PIGN – GPI ethanolamine phosphate transferase 1 in Homo sapiens

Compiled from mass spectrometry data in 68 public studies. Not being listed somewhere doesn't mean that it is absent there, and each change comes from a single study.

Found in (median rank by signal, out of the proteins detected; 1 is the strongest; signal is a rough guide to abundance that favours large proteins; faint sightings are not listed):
patient-derived glioblastoma cells [rank 440 of 4100 (1 study)]
BJ fibroblasts [rank 1200 of 2500 (1 study)]
SK-N-SH cells (Homo sapiens with West Nile virus) [rank 1800 of 3200 (1 study)]
skin organoid epidermis [rank 2800 of 7100 (1 study)]
SK-N-SH cells [rank 2000 of 3300 (1 study)]
SK-N-SH cells (Homo sapiens with Japanese encephalitis virus) [rank 2000 of 3200 (1 study)]
iPSC-derived cardiac cells [rank 3400 of 6800 (1 study)]
HEK293 cells [rank 3800 of 8100 (3 studies, 2500 to 4800)]
D283 Med cells [rank 4300 of 9600 (1 study)]
A549 cells [rank 3900 of 7800 (2 studies, 1300 to 6500)]
blood platelets [rank 2800 of 4100 (1 study)]
LNCaP cells [rank 4500 of 8800 (1 study)]
THP-1 macrophages (Homo sapiens with Vaccinia virus) [rank 4100 of 7200 (1 study)]
iPSC-derived astrocytes [rank 3500 of 5200 (1 study)]
AML cells [rank 3800 of 5800 (2 studies)]
THP-1 macrophages [rank 4200 of 7100 (1 study)]
anterior lens capsule [rank 3700 of 5500 (1 study)]
organotypic epidermis [rank 4100 of 6700 (1 study)]
peripheral blood leukemia cells [rank 3800 of 5800 (1 study)]
PC-3 cells [rank 4900 of 9000 (1 study)]
valve interstitial cells [rank 4600 of 7600 (1 study)]
HepG2 cells [rank 4600 of 7700 (3 studies, 4600 to 5200)]
HL-60 cells [rank 4000 of 5700 (1 study)]
proximal tubular epithelial cells [rank 4200 of 6400 (1 study)]
HEK293 Flp-In cells [rank 5000 of 8400 (1 study)]
Calu-3 cells (Homo sapiens with Severe acute respiratory syndrome coronavirus 2) [rank 4700 of 7400 (1 study)]
SEM cells [rank 5000 of 8100 (1 study)]
N/TERT-1 keratinocytes [rank 4600 of 6900 (1 study)]
T-ALL cells [rank 4800 of 7500 (1 study)]
MCF7 cells [rank 5300 of 8900 (1 study)]
Flp-In T-REx 293 cells [rank 5100 of 8300 (1 study)]
NCI-H660 cells [rank 5500 of 9500 (1 study)]
22Rv1 cells [rank 4900 of 7300 (1 study)]
urothelial cells (Homo sapiens with BK polyomavirus) [rank 5000 of 7500 (1 study)]
HFFF-TERT fibroblasts (Homo sapiens with Vaccinia virus) [rank 5000 of 7200 (1 study)]
urothelial cells [rank 5200 of 7500 (1 study)]
JJN-3 cells [rank 5800 of 8400 (1 study)]
iPSC-derived cardiomyocytes [rank 7600 of 11000 (1 study)]

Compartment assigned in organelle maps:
endoplasmic reticulum, including peroxisome [HCC827 cells, NCI-H322 cells, U251 cells]
endoplasmic reticulum [Flp-In 293 cells, HEK293 cells]

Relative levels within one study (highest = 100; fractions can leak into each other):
T47D cells 100, HCC1143 cells 90, HCC1419 cells 70, HCC38 cells 66, down to MDA-MB-157 cells 36
MDA-MB-453 cells 100, SUM185PE cells 73, HCC1599 cells 66, HCC2157 cells 57, down to HCC1937 cells 26
MHH-CALL-2 cells 100, COG-LL-394h cells 97, SUP-B15 cells 94, NALM-16 cells 87, down to MOLT-17 cells 34
fractions of HEK293T cells: REEP5-positive ER membrane vesicles 100, microsomes 37, whole 13
fractions of MDA-MB-231 cells: motile vesicles 100, large extracellular vesicles 62, blebbisomes 9

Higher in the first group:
human ASC/TERT1 adipose-derived mesenchymal stem cells carrying an empty vector; osteogenic induction for 14 days vs growth medium (day 0), mock control cells: 1.6-fold (n=3)
cultured human cells (FamC set); Torin plus ATR inhibitor vs Torin alone: 1.4-fold (n=4)
mitoplasts from human HEK293 cells; ATPAF1, ATPAF2 and FMC1 triple knockout vs wild type: 1.6-fold (n=2)
human HEK293T cells; chronic heat stress 39 °C for 4 days vs 37 °C, wild type: 4.6-fold (n=3)
human HMC3 microglial cells; Torin2 (24 h) vs DMSO: 1.6-fold (n=3)
induced hepatocytes differentiated from human iPSCs in culture vs human induced pluripotent stem cells; induced hepatocytes vs iPSCs, both control: quantified only in iHep control (n=5)
H9 human embryonic stem cells differentiating into induced neurons by NGN2 induction; day 8 vs day 0 of neuronal differentiation: 1.4-fold (n=2)
human KOLF2.1J iPSCs differentiated into neurons in culture; day 3 of neuronal differentiation vs undifferentiated iPSCs: 1.5-fold (n=5)
human Ff-I01 iPSCs differentiated into hepatocyte-like cells in 2D culture; day 4 of differentiation vs day 0 iPSCs: 3.9-fold (n=2)
human Ff-I01 iPSCs differentiated into hepatocyte-like cells in 2D culture; day 7 of differentiation vs day 0 iPSCs: 4.6-fold (n=3)
human Ff-I01 iPSCs differentiated into hepatocyte-like cells in 2D culture; day 9 of differentiation vs day 0 iPSCs: 4.7-fold (n=3)
human Ff-I01 iPSCs differentiated into hepatocyte-like cells in 2D culture; day 11 of differentiation vs day 0 iPSCs: 6.1-fold (n=3); this study has 3 more such comparisons
immortalized human KM155C25 skeletal muscle satellite cells; differentiation day 3 (72 h) vs proliferating myoblasts (day -1): 1.4-fold (n=3)
immortalized human KM155C25 skeletal muscle satellite cells; differentiation day 4 (96 h) vs proliferating myoblasts (day -1): 1.6-fold (n=3)
human MDA-MB-231 breast cancer cells; palbociclib (7 days) vs DMSO, in serum-containing medium: 1.5-fold (n=2)
human MDA-MB-231 breast cancer cells; palbociclib (7 days) vs DMSO, serum-free medium for the last 24 h: 1.4-fold (n=3)
human PaTu-8902 pancreatic cancer cells; 500 nM brequinar (7 days) vs DMSO: 1.6-fold (n=3)
human PaTu-8902 pancreatic cancer cells; 5 uM brequinar (7 days) vs DMSO: 1.5-fold (n=3)
human ReNcell neural stem cells differentiated into neurons; day 3 vs day 0 of neuronal induction, 2D culture: 1.7-fold (n=2)
human ReNcell neural stem cells differentiated into neurons; day 8 vs day 0 of neuronal induction, 2D culture: 1.8-fold (n=2)
human ReNcell neural stem cells differentiated into neurons; day 18 vs day 0 of neuronal induction, 2D culture: 2-fold (n=2)
human SH-SY5Y neuroblastoma cells; retinoic acid (7 days) vs vehicle: quantified only in RA 7 d (n=3)

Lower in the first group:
human Calu-3 cells; SARS-CoV-2 infection (24 h) vs mock: 1.3-fold (n=3)
human PC3 cells; compound T (48 h) vs DMSO: 1.8-fold (n=3)
human PSN1 pancreatic cancer cells; JNJ-64619178 plus indisulam (96 h) vs DMSO: 1.9-fold (n=8)
human SEM B-cell acute lymphoblastic leukemia cells carrying an auxin-inducible degron on CTCF; CTCF degradation by IAA (48 h) vs untreated: 1.4-fold (n=3)
in vitro differentiated human SGBS adipocytes; 10 µM TBBPA vs DMSO (4 days): 2.4-fold (n=4)
in vitro differentiated human SGBS adipocytes; 10 µM TBBPA vs DMSO (8 days): 4.1-fold (n=4)
in vitro differentiated human SGBS adipocytes; 10 µM TCBPA vs DMSO (8 days): 2.2-fold (n=4)
human SH-SY5Y neuroblastoma cells; differentiated vs undifferentiated, wild type: 2.6-fold (n=3)
human U251 glioblastoma cells under continuous temozolomide treatment; temozolomide for 3 days vs untreated: 2.2-fold (n=5)
human U251 glioblastoma cells under continuous temozolomide treatment; temozolomide for 6 days vs untreated: 3.2-fold (n=5)
human U251 glioblastoma cells under continuous temozolomide treatment; temozolomide for 10 days vs untreated: 3.3-fold (n=5)
human U251 glioblastoma cells under continuous temozolomide treatment; temozolomide for 13 days vs untreated: 2-fold (n=5)
human UM-Chor1 chordoma cells expressing Cas9; TBXT-inhibiting DARPin D4 vs control DARPin E3_5, both with non-targeting sgRNA: 1.6-fold (n=3)
human UM-Chor1 chordoma cells expressing Cas9; TBXT-inhibiting DARPin D4 vs control DARPin E3_5, both with IGFBP3 knockout: 1.6-fold (n=3)

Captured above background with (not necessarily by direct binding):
acyl-biotin exchange pull-downs from human HEK293T cells; with hydroxylamine vs without hydroxylamine: quantified only in with hydroxylamine (n=2)
biotin-azide Neutravidin pull-downs of photo-crosslinked probe-labelled proteins from human SJSA-1 cells; OB-b3 probe (1 µM) vs null probe (20 µM): quantified only in OB-b3 probe (n=4)

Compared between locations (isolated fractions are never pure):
Homo sapiens CD4+ T cells; membrane/organelle fraction vs cytosol, resting cells: 3.2-fold higher (n=3)
extracellular vesicles from human MDA-MB-231 breast cancer cells; MoVes vs small EVs: quantified only in MoVes (n=3)